== Zinc finger and BTB domain-containing protein 46 (ZBTB46), Homo sapiens ==

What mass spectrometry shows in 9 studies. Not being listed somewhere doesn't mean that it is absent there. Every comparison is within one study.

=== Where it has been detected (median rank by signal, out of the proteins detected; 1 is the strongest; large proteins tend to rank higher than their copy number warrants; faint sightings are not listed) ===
- blastocyst	#2100 of 5800 (1 study)
- iPSC-derived dopaminergic neurons	#5900 of 8800 (1 study)

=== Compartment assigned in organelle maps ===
- nucleus	NCI-H1568 cells, NCI-H1975 cells, NCI-H2009 cells, NCI-H727 cells, iNeurons

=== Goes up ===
- 8 uM Bortezomib (4 h) vs untreated, proliferative cells, in human IMR90 lung fibroblasts: 2.3x (n=4)
- 8 uM Bortezomib (4 h) vs untreated, senescent cells, in human IMR90 lung fibroblasts: 2x (n=4)
- day 12 vs day 0 of neuronal differentiation, in H9 human embryonic stem cells differentiating into induced neurons by NGN2 induction: 1.5x (n=2)
- day 3 of neuronal differentiation vs undifferentiated iPSCs, in human KOLF2.1J iPSCs differentiated into neurons in culture: 1.9x (n=5)
- day 7 of neuronal differentiation vs undifferentiated iPSCs, in human KOLF2.1J iPSCs differentiated into neurons in culture: 1.8x (n=5)

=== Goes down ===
- induced hepatocytes vs iPSCs, both control, in induced hepatocytes differentiated from human iPSCs in culture vs human induced pluripotent stem cells: quantified only in iPSC control (n=5)
- day 1 vs day 0 of neuronal differentiation, in H9 human embryonic stem cells differentiating into induced neurons by NGN2 induction: 1.5x (n=2)
- IFN-γ (48 h) vs no IFN-γ, both with negative control siRNA, in human NCI-H1944 lung adenocarcinoma cells: 1.4x (n=3)

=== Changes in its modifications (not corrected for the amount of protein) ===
- S234 phosphorylation (Q86UZ6): LB-100 (4 µM, 12 h) vs untreated, in human SW-480 colorectal adenocarcinoma cells: 2x lower (n=4)